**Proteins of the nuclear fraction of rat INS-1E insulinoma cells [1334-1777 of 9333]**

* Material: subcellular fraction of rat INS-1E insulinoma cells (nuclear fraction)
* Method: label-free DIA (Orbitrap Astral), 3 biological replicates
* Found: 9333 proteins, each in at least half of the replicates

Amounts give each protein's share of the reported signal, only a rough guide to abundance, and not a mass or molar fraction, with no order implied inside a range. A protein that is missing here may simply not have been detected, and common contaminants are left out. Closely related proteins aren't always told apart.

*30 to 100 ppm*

| Gene | Protein name |
| --- | --- |
| Aatf | Protein AATF |
| Abcb7 | Iron-sulfur clusters transporter ABCB7, mitochondrial |
| Abcd3 | ATP-binding cassette sub-family D member 3 |
| Abt1 | Activator of basal transcription 1 |
| Acta1 | Actin, alpha skeletal muscle |
| Actn2 | Actinin alpha 2 |
| Agk | Acylglycerol kinase, mitochondrial |
| Ahdc1 | AT hook, DNA binding motif, containing 1 |
| Aifm1 | Apoptosis-inducing factor 1, mitochondrial |
| Ajm1 | Apical junction component 1 homolog |
| Ak2 | Adenylate kinase 2, mitochondrial |
| Aldoa | Fructose-bisphosphate aldolase |
| Ankh | ANKH inorganic pyrophosphate transport regulator |
| Ap1m1 | AP-1 complex subunit mu-1 |
| Ap1s2 | AP complex subunit sigma |
| Api5 | Apoptosis inhibitor 5 |
| Arhgap11a | Rho GTPase-activating protein 11A |
| Arhgap21 | Rho GTPase activating protein 21 |
| Arhgef7 | Rho guanine nucleotide exchange factor 7 |
| Arl1 | ADP-ribosylation factor-like protein 1 |
| Armc10 | Armadillo repeat-containing protein 10 |
| Armcx2 | Armadillo repeat containing, X-linked 2 |
| Arpc5 | Actin-related protein 2/3 complex subunit 5 |
| Atad5 | ATPase family AAA domain-containing protein 5 |
| Atp5f1d | ATP synthase F(1) complex subunit delta, mitochondrial |
| Atp5mc1 | ATP synthase F(0) complex subunit C1, mitochondrial |
| Atp5me | ATP synthase F(0) complex subunit e, mitochondrial |
| Atp6v0a2 | V-type proton ATPase subunit a |
| Atp6v1c1 | V-type proton ATPase subunit C 1 |
| Atp6v1g1 | V-type proton ATPase subunit G |
| Atp8a1 | Phospholipid-transporting ATPase |
| Atrx | Transcriptional regulator ATRX |
| Atxn2l | Ataxin 2-like |
| B3gnt3 | Hexosyltransferase |
| Baiap3 | BAI1-associated protein 3 |
| Bax | BCL2 associated X, apoptosis regulator |
| Bcap31 | B-cell receptor-associated protein |
| Bmi1 | Polycomb complex protein BMI-1 |
| Bms1 | BMS1 ribosome biogenesis factor |
| Bnip3 | BCL2 interacting protein 3 |
| Bsg | Basigin |
| Btf3l4 | Transcription factor BTF3 |
| Cabin1 | Calcineurin-binding protein cabin-1 |
| Cadm1 | Cell adhesion molecule 1 |
| Cadm4 | Cell adhesion molecule 4 |
| Cbx4 | Chromobox 4 |
| Ccdc59 | Coiled-coil domain containing 59 |
| Ccnl1 | Cyclin-L1 |
| Cct5 | T-complex protein 1 subunit epsilon |
| Cct7 | T-complex protein 1 subunit eta |
| Cct8 | T-complex protein 1 subunit theta |
| Cd2ap | CD2-associated protein |
| Cdca7l | Cell division cycle-associated 7-like protein |
| Cdipt | CDP-diacylglycerol--inositol 3-phosphatidyltransferase |
| Cdk13 | Cyclin-dependent kinase 13 |
| Celf1 | CUGBP, Elav-like family member 1 |
| Celf2 | CUGBP Elav-like family member 2 |
| Cenpu | Centromere protein U |
| Cep131 | Centrosomal protein 131 |
| Cep170b | Centrosomal protein 170B |
| Cep41 | Centrosomal protein of 41 kDa |
| Cfap53 | Methyl-CpG binding domain protein 1 |
| Clasp1 | Cytoplasmic linker associated protein 1 |
| Cldnd1 | Claudin domain containing 1 |
| Clpx | ATP-dependent clpX-like chaperone, mitochondrial |
| Clta | Clathrin light chain A |
| Clu | Clusterin |
| Cmas | N-acylneuraminate cytidylyltransferase |
| Cmtr1 | Cap-specific mRNA (nucleoside-2'-O-)-methyltransferase 1 |
| Colgalt1 | procollagen galactosyltransferase |
| Copb1 | Coatomer subunit beta |
| Copb2 | Coatomer subunit beta' |
| Copg1 | Coatomer subunit gamma-1 |
| Copz1 | Coatomer subunit zeta |
| Cox15 | Cytochrome c oxidase assembly homolog COX15 |
| Cox7a2l | Cytochrome c oxidase subunit 7A2-like, mitochondrial |
| Cox7c | Cytochrome c oxidase subunit 7C, mitochondrial |
| Cpt2 | Carnitine O-palmitoyltransferase 2, mitochondrial |
| Csnk1a1 | Casein kinase I isoform alpha |
| Csnk1d | Casein kinase I isoform delta |
| Csnk1g2 | Casein kinase I isoform gamma-2 |
| Ctnna2 | Catenin alpha-2 |
| Cul4a | Cullin-4A |
| Cul4b | Cullin-4B |
| Cycs | Cytochrome c, somatic |
| Dad1 | Dolichyl-diphosphooligosaccharide--protein glycosyltransferase subunit DAD1 |
| Dapk1 | Death-associated protein kinase 1 |
| Dbt | Dihydrolipoamide acetyltransferase component of pyruvate dehydrogenase complex |
| Dcp1a | 5'-(N(7)-methylguanosine 5'-triphospho)-[mRNA] hydrolase |
| Dcp1b | 5'-(N(7)-methylguanosine 5'-triphospho)-[mRNA] hydrolase |
| Dctn4 | Dynactin subunit 4 |
| Dcx | Doublecortin |
| Ddb1 | Damage-specific DNA binding protein 1 |
| Ddx52 | Probable ATP-dependent RNA helicase DDX52 |
| Ddx54 | RNA helicase |
| Ddx56 | Probable ATP-dependent RNA helicase DDX56 |
| Dedd | Death effector domain-containing protein |
| Derl1 | Derlin |
| Dhrs4 | Dehydrogenase/reductase SDR family member 4 |
| Dhrs7b | Dehydrogenase/reductase SDR family member 7B |
| Dhx16 | Pre-mRNA-splicing factor ATP-dependent RNA helicase DHX16 |
| Dhx29 | ATP-dependent RNA helicase DHX29 |
| Dhx36 | ATP-dependent DNA/RNA helicase DHX36 |
| Dlst | Dihydrolipoyllysine-residue succinyltransferase component of 2-oxoglutarate dehydrogenase complex, mitochondrial |
| Dnajc8 | DnaJ homolog subfamily C member 8 |
| Dock6 | Dedicator of cytokinesis 6 |
| Dock7 | Dedicator of cytokinesis 7 |
| Dock8 | Dedicator of cytokinesis 8 |
| Dpysl4 | Dihydropyrimidinase-related protein 4 |
| Dtx3l | E3 ubiquitin-protein ligase |
| Dync1i1 | Dynein cytoplasmic 1 intermediate chain 1 |
| Dynlt1 | Dynein light chain Tctex-type 1 |
| Ecsit | Evolutionarily conserved signaling intermediate in Toll pathway, mitochondrial |
| Efr3b | EFR3 homolog B |
| Eif2s1 | Eukaryotic translation initiation factor 2 subunit 1 |
| Eif2s2 | Eukaryotic translation initiation factor 2 subunit 2 |
| Eif2s3 | Eukaryotic translation initiation factor 2 subunit 3, X-linked |
| Eif3i | Eukaryotic translation initiation factor 3 subunit I |
| Eif3k | Eukaryotic translation initiation factor 3 subunit K |
| Eif4g1 | Eukaryotic translation initiation factor 4 gamma 1 |
| Eif6 | Eukaryotic translation initiation factor 6 |
| Eloc | Elongin-C |
| Elp1 | Elongator complex protein 1 |
| Emc1 | ER membrane protein complex subunit 1 |
| Emg1 | 18S rRNA (pseudouridine(1248)-N1)-methyltransferase |
| ENSRNOG00000063545 | Rad60/SUMO-like domain-containing protein |
| ENSRNOG00000064328 | Large ribosomal subunit protein eL21 |
| Entrep2 | Endosomal transmembrane epsin interactor 2 |
| Epcam | Epithelial cell adhesion molecule |
| Epn1 | Epsin 1 |
| Ero1b | Endoplasmic reticulum oxidoreductase 1 beta |
| Esrp1 | Epithelial splicing regulatory protein 1 |
| Etfa | Electron transfer flavoprotein subunit alpha, mitochondrial |
| Etl4 | Enhancer trap locus 4 |
| Exd2 | Exonuclease 3'-5' domain containing 2 |
| Exosc10 | Exosome complex component 10 |
| Exosc4 | Exosome complex component RRP41 |
| Exosc9 | Exosome complex component RRP45 |
| Ext2 | Exostosin glycosyltransferase 2 |
| Faah | Fatty-acid amide hydrolase 1 |
| Fam133b | Protein FAM133B |
| Fam98b | Family with sequence similarity 98, member B |
| Fgl2 | Fibrinogen-like 2 |
| Fibp | FGF1 intracellular binding protein |
| Fkbp2 | peptidylprolyl isomerase |
| Fstl4 | Follistatin-like 4 |
| Fyn | Tyrosine-protein kinase Fyn |
| Gak | Cyclin-G-associated kinase |
| Galnt14 | Polypeptide N-acetylgalactosaminyltransferase |
| Galnt2 | Polypeptide N-acetylgalactosaminyltransferase |
| Gatad2a | GATA zinc finger domain containing 2A |
| Git1 | ARF GTPase-activating protein GIT1 |
| Gng4 | Guanine nucleotide-binding protein subunit gamma |
| Golga2 | Golgin A2 |
| Golga4 | Golgin A4 |
| Gramd1b | GRAM domain containing 1B |
| Grsf1 | G-rich sequence factor 1 |
| Grwd1 | Glutamate-rich WD repeat-containing protein 1 |
| Gtf3c2 | General transcription factor 3C polypeptide 2 |
| Gtf3c3 | General transcription factor IIIC subunit 3 |
| Gtf3c4 | General transcription factor IIIC subunit 4 |
| Gusb | Beta-glucuronidase |
| H2az1 | Histone H2A.Z |
| H3f3a-ps3 | H3.3 histone A, pseudogene 3 |
| Hcfc1 | Host cell factor 1 |
| Hdac3 | Histone deacetylase 3 |
| Hdgfl3 | HDGF like 3 |
| Hip1r | Huntingtin interacting protein 1 related |
| Hnrnpul1 | Heterogeneous nuclear ribonucleoprotein U-like 1 |
| Homer1 | Homer protein homolog 1 |
| Homer2 | Homer protein homolog 2 |
| Hsd17b10 | 3-hydroxyacyl-CoA dehydrogenase type-2 |
| Igf1r | Insulin-like growth factor 1 receptor |
| Insrr | Insulin receptor-related protein |
| Ints10 | Integrator complex subunit 10 |
| Ints13 | Integrator complex subunit 13 |
| Ints14 | Integrator complex subunit 14 |
| Ints2 | BRCA1 interacting helicase 1 |
| Ints8 | Integrator complex subunit 8 |
| Ints9 | Integrator complex subunit 9 |
| Ipo5 | Importin 5 |
| Itga3 | Integrin alpha-3 |
| Itgb1 | Integrin beta |
| Itsn1 | Intersectin-1 |
| Ivd | Isovaleryl-CoA dehydrogenase, mitochondrial |
| Kat6b | histone acetyltransferase |
| Kcnj11 | ATP-sensitive inward rectifier potassium channel 11 |
| Keap1 | Kelch-like ECH-associated protein 1 |
| Kiaa1671 | KIAA1671 homolog |
| Kif20a | Kinesin-like protein |
| Kif22 | Kinesin-like protein KIF22 |
| Kif2c | Kinesin-like protein |
| Kifc3 | Kinesin-like protein |
| Knop1 | Lysine-rich nucleolar protein 1 |
| Kpna1 | Importin subunit alpha-5 |
| Krr1 | KRR1 small subunit processome component |
| Lad1 | Ladinin-1 |
| Lamp1 | Lysosome-associated membrane glycoprotein 1 |
| Lamtor2 | Late endosomal/lysosomal adaptor, MAPK and MTOR activator 2 |
| Lamtor3 | Ragulator complex protein LAMTOR3 |
| Larp4 | La ribonucleoprotein 4 |
| Larp4b | La ribonucleoprotein 4B |
| Larp7 | La-related protein 7 |
| Lbr | Delta(14)-sterol reductase LBR |
| Lemd3 | Inner nuclear membrane protein Man1 |
| Leng8 | Leukocyte receptor cluster member 8 |
| Limch1 | LIM and calponin homology domains 1 |
| Lin7a | Protein lin-7 homolog A |
| Lin7c | Protein lin-7 homolog C |
| LOC120095871 | Zinc finger protein 431-like |
| Lonp1 | Lon protease homolog, mitochondrial |
| Lrch1 | Leucine rich repeats and calponin homology domain containing 1 |
| Lrrfip2 | Leucine-rich repeat flightless-interacting protein 2 |
| Lsm12 | LSM12 homolog |
| Lsm6 | U6 snRNA-associated Sm-like protein LSm6 |
| Mafg | Transcription factor MafG |
| Man2a1 | Alpha-mannosidase 2 |
| Map1lc3a | Microtubule-associated protein 1 light chain 3 alpha |
| Mapre3 | Microtubule-associated protein RP/EB family member 3 |
| Mark3 | MAP/microtubule affinity-regulating kinase 3 |
| Mars2 | Methionine--tRNA ligase, mitochondrial |
| Mbnl2 | Muscleblind-like splicing regulator 2 |
| Mcub | Calcium uniporter regulatory subunit MCUb |
| Me2 | Malic enzyme |
| Metap1 | Methionine aminopeptidase |
| Micu3 | Calcium uptake protein 3, mitochondrial |
| Mlec | Malectin |
| Mpp7 | MAGUK p55 subfamily member 7 |
| Mrc2 | C-type mannose receptor 2 |
| Mrpl41 | Large ribosomal subunit protein mL41 |
| Msi1 | RNA-binding protein Musashi homolog 1 |
| Mtf2 | Metal-response element-binding transcription factor 2 |
| Mycbp2 | RCR-type E3 ubiquitin transferase |
| Myh9 | Myosin-9 |
| Myo10 | Unconventional myosin-X |
| Ncam1 | Neural cell adhesion molecule 1 |
| Ncbp2 | Nuclear cap-binding protein subunit 2 |
| Nck2 | Cytoplasmic protein |
| Ncln | BOS complex subunit NCLN |
| Nfic | Nuclear factor 1 |
| Nipa1 | NIPA magnesium transporter 1 |
| Nkapd1 | NKAP domain containing 1 |
| Nktr | peptidylprolyl isomerase |
| Nkx2-2 | NK2 homeobox 2 |
| Nlk | Serine/threonine-protein kinase NLK |
| Nmt1 | Glycylpeptide N-tetradecanoyltransferase 1 |
| Nol4 | Nucleolar protein 4 |
| Nol7 | Nucleolar protein 7 |
| Nomo1 | Nodal modulator 1 |
| Nop2 | Nucleolar protein 1 |
| Nova2 | NOVA alternative splicing regulator 2 |
| Npat | Nuclear protein, co-activator of histone transcription |
| Npc1 | NPC intracellular cholesterol transporter 1 |
| Npm3 | Nucleoplasmin-3 |
| Nptn | Neuroplastin |
| Nr2c2 | Nuclear receptor subfamily 2, group C, member 2 |
| Nsd1 | Histone-lysine N-methyltransferase, H3 lysine-36 specific |
| Nsd3 | Nuclear receptor binding SET domain protein 3 |
| Nup42 | Nucleoporin NUP42 |
| Nup58 | Nucleoporin p58/p45 |
| Nvl | Nuclear VCP-like |
| Nxt2 | Nuclear transport factor 2-like export factor 2 |
| Os9 | Protein OS-9 |
| Osbpl8 | Oxysterol-binding protein |
| Oxct1 | Succinyl-CoA:3-ketoacid coenzyme A transferase 1, mitochondrial |
| P16391 | RT1 class I histocompatibility antigen, AA alpha chain |
| P4ha1 | Prolyl 4-hydroxylase subunit alpha-1 |
| Pafah1b1 | Platelet-activating factor acetylhydrolase IB subunit alpha |
| Palm | Paralemmin-1 |
| Pals2 | Protein associated with LIN7 2, MAGUK p55 family member |
| Parp1 | Poly [ADP-ribose] polymerase 1 |
| Parp9 | Poly (ADP-ribose) polymerase family, member 9 |
| Patz1 | POZ (BTB) and AT hook containing zinc finger 1 |
| Pcm1 | Pericentriolar material 1 |
| Pde4dip | Phosphodiesterase 4D interacting protein |
| Pdf | Peptide deformylase |
| Pdha1 | Pyruvate dehydrogenase E1 component subunit alpha |
| Pds5a | Sister chromatid cohesion protein PDS5 homolog A |
| Phf5a | PHD finger-like domain-containing protein 5A |
| Pi4ka | Phosphatidylinositol 4-kinase alpha |
| Pik3c2a | Phosphatidylinositol 4-phosphate 3-kinase C2 domain-containing subunit alpha |
| Pklr | Pyruvate kinase PKLR |
| Plekha7 | Pleckstrin homology domain containing A7 |
| Plpp1 | Phospholipid phosphatase 1 |
| Plrg1 | Pleiotropic regulator 1 |
| Plxnb2 | Plexin-B2 |
| Pno1 | RNA-binding protein PNO1 |
| Pnpla6 | Patatin-like phospholipase domain containing 6 |
| Poglut3 | Protein O-glucosyltransferase 3 |
| Pole | DNA polymerase epsilon catalytic subunit |
| Polr2a | DNA-directed RNA polymerase subunit |
| Polr2b | DNA-directed RNA polymerase subunit beta |
| Polr2e | DNA-directed RNA polymerases I, II, and III subunit RPABC1 |
| Ppan | Peter pan homolog |
| Ppfia1 | PTPRF interacting protein alpha 1 |
| Ppil4 | Peptidyl-prolyl cis-trans isomerase |
| Ppp2r5c | Serine/threonine-protein phosphatase 2A 56 kDa regulatory subunit |
| Ppwd1 | Peptidylprolyl isomerase domain and WD repeat-containing protein 1 |
| Prdm2 | PR domain zinc finger protein 2 |
| Prdx1l1 | Peroxiredoxin-1 |
| Prkar2a | cAMP-dependent protein kinase type II-alpha regulatory subunit |
| Prss53 | vitamin-K-epoxide reductase (warfarin-sensitive) |
| Ptbp3 | Polypyrimidine tract-binding protein 3 |
| Ptov1 | Prostate tumor-overexpressed gene 1 protein homolog |
| Ptprf | Receptor-type tyrosine-protein phosphatase F |
| Ptprn | Receptor-type tyrosine-protein phosphatase-like N |
| Ptrh2 | peptidyl-tRNA hydrolase |
| Pwwp2a | PWWP domain containing 2A |
| Qki | KH domain-containing RNA-binding protein QKI |
| Rab11fip3 | Rab11 family-interacting protein 3 |
| Rala | Ras-related protein Ral-A |
| Ralb | Ras-related protein Ral-B |
| Rassf8 | Ras association domain family member 8 |
| Rbbp6 | RB binding protein 6, ubiquitin ligase |
| Rbm47 | RNA-binding protein 47 |
| Rbm5 | RNA-binding protein 5 |
| Rcn1 | Reticulocalbin-1 |
| Rcor2 | REST corepressor 2 |
| Rfx2 | DNA-binding protein RFX2 |
| Rfx3 | Transcription factor RFX3 |
| Rhot2 | Mitochondrial Rho GTPase 2 |
| Riox1 | Ribosomal oxygenase 1 |
| Rmnd1 | Required for meiotic nuclear division 1 homolog |
| Rmp24 | UPF0711 protein C18orf21 homolog |
| Romo1 | Reactive oxygen species modulator 1 |
| Rpl7l1 | Ribosomal protein L7-like 1 |
| Rpp25l | Ribonuclease P protein subunit p25-like protein |
| Rpp38 | Ribonuclease P/MRP subunit p38 |
| Rraga | Ras-related GTP-binding protein A |
| Rrp8 | Ribosomal RNA-processing protein 8 |
| Rsbn1l | Round spermatid basic protein 1-like |
| Rsl1d1 | Ribosomal L1 domain-containing protein 1 |
| RT1-CE16 | RT1 class I, locus CE16 |
| Rtn4 | Reticulon-4 |
| Sall1 | Sal-like protein 1 |
| Sart3 | Spliceosome associated factor 3, U4/U6 recycling protein |
| Scaf11 | SR-related CTD-associated factor 11 |
| Scaf8 | SR-related CTD-associated factor 8 |
| Scarb2 | Lysosome membrane protein 2 |
| Scfd1 | Sec1 family domain-containing protein 1 |
| Scgn | Secretagogin |
| Scyl2 | SCY1-like protein 2 |
| Sdcbp | Syntenin-1 |
| Sec11c | Signal peptidase complex catalytic subunit SEC11C |
| Sec61b | Protein transport protein Sec61 subunit beta |
| Sel1l | SEL1L adaptor subunit of SYVN1 ubiquitin ligase |
| Senp7 | SUMO specific peptidase 7 |
| Serinc3 | Serine incorporator 3 |
| Sf3b4 | Splicing factor 3B subunit 4 |
| Sfswap | Splicing factor, suppressor of white-apricot homolog |
| Shmt2 | Serine hydroxymethyltransferase |
| Shroom3 | Shroom family member 3 |
| Sil1 | Nucleotide exchange factor SIL1 |
| Sin3a | Paired amphipathic helix protein Sin3a |
| Sipa1l1 | Signal-induced proliferation-associated 1 like 1 |
| Sipa1l2 | Signal-induced proliferation-associated 1 like 2 |
| Skp1 | S-phase kinase-associated protein 1 |
| Slc16a10 | Monocarboxylate transporter 10 |
| Slc26a2 | Sulfate transporter |
| Slc38a2 | Sodium-coupled neutral amino acid symporter 2 |
| Slc38a3 | Sodium-coupled neutral amino acid transporter 3 |
| Slc38a4 | Sodium-coupled neutral amino acid transporter 4 |
| Slc43a2 | Large neutral amino acids transporter small subunit 4 |
| Smarca1 | SWI/SNF related, matrix associated, actin dependent regulator of chromatin, subfamily a, member 1 |
| Smarcc1 | SWI/SNF related, matrix associated, actin dependent regulator of chromatin, subfamily c, member 1 |
| Snip1 | Smad nuclear interacting protein 1 |
| Snx9 | Sorting nexin 9 |
| Sod2 | Superoxide dismutase [Mn], mitochondrial |
| Son | Protein SON |
| Spcs1 | Signal peptidase complex subunit 1 |
| Specc1 | Sperm antigen with calponin homology and coiled-coil domains 1 |
| Spock2 | SPARC/osteonectin, cwcv and kazal like domains proteoglycan 2 |
| Srp72 | Signal recognition particle subunit SRP72 |
| Stag1 | Cohesin subunit SA |
| Stc1 | Stanniocalcin-1 |
| Stoml2 | Stomatin-like protein 2, mitochondrial |
| Stx1a | Syntaxin-1A |
| Stxbp3 | Syntaxin binding protein 3 |
| Supt5h | Transcription elongation factor SPT5 |
| Supt6h | Transcription elongation factor SPT6 |
| Susd2 | Sushi domain containing 2 |
| Syt7 | Synaptotagmin-7 |
| Taf1 | Transcription initiation factor TFIID subunit |
| Taf4 | TATA-box binding protein associated factor 4 |
| Tasor | Transcription activation suppressor |
| Tasor2 | Transcription activation suppressor family member 2 |
| Tcp1 | T-complex protein 1 subunit alpha |
| Tead1 | TEA domain transcription factor 1 |
| Terf1 | Telomeric repeat-binding factor |
| Timm17a | Mitochondrial import inner membrane translocase subunit Tim17-A |
| Tm9sf4 | Transmembrane 9 superfamily member 4 |
| Tmed4 | Transmembrane p24 trafficking protein 4 |
| Tmem33 | Transmembrane protein 33 |
| Tnpo2 | Transportin 2 |
| Tom1 | Target of myb1 membrane trafficking protein |
| Traf2 | TNF receptor-associated factor |
| Trappc10 | Trafficking protein particle complex subunit 10 |
| Trim27 | RING-type E3 ubiquitin transferase |
| Trpm7 | Transient receptor potential cation channel subfamily M member 7 |
| Ttc7b | Tetratricopeptide repeat domain 7B |
| Tubg1 | Tubulin gamma-1 chain |
| U2af1l4 | Splicing factor U2AF 26 kDa subunit |
| Ubn2 | Ubinuclein-2 |
| Ubtf | Nucleolar transcription factor 1 |
| Ufd1 | Ubiquitin recognition factor in ER-associated degradation protein 1 |
| Ugt8 | 2-hydroxyacylsphingosine 1-beta-galactosyltransferase |
| Uhrf2 | E3 ubiquitin-protein ligase UHRF |
| Uqcc1 | Ubiquinol-cytochrome c reductase complex assembly factor 1 |
| Uso1 | General vesicular transport factor p115 |
| Utp25 | U3 small nucleolar RNA-associated protein 25 homolog |
| Vamp2 | Vesicle-associated membrane protein 2 |
| Vapa | Vesicle-associated membrane protein-associated protein A |
| Vapb | Vesicle-associated membrane protein-associated protein B |
| Vat1 | Synaptic vesicle membrane protein VAT-1 homolog |
| Virma | Vir like m6A methyltransferase associated |
| Vps13a | Vacuolar protein sorting 13 homolog A |
| Vps26b | VPS26 retromer complex component B |
| Vps35 | Vacuolar protein sorting-associated protein 35 |
| Vti1b | Vesicle transport through interaction with t-SNAREs homolog 1B |
| Wdpcp | WD repeat-containing and planar cell polarity effector protein fritz homolog |
| Wdr36 | WD repeat domain 36 |
| Wdr5 | WD repeat-containing protein 5 |
| Yme1l1 | YME1-like 1 ATPase |
| Ywhab | 14-3-3 protein beta/alpha |
| Ywhaq | 14-3-3 protein theta |
| Zbtb44 | Zinc finger and BTB domain-containing protein 44 |
| Zc3h11a | C3H1-type domain-containing protein |
| Zc3hav1 | Zinc finger CCCH-type antiviral protein 1 |
| Zdhhc5 | Palmitoyltransferase ZDHHC5 |
| Zfp120 | Zinc finger protein 120 |
| Zfp444 | Zinc finger protein 444 |
| Zfp512b | Zinc finger protein 512B |
| Zfp53 | Zinc finger protein 53 |
| Zfp62 | Zinc finger protein 62 |
| Zfp646 | Zinc finger protein 646 |
| Zfp687 | Zinc finger protein 687 |
| Zfp787 | Zinc finger protein 787 |
| Zfp799 | Zinc finger protein 799 |
| Zfp827 | Zinc finger protein 827 |
| Zfp952 | Zinc finger protein 952 |
| Zmym3 | Zinc finger MYM-type containing 3 |
| Znf148 | Zinc finger protein 148 |
| Znf22 | Zinc finger protein 22 |
| Znf830 | Zinc finger protein 830 |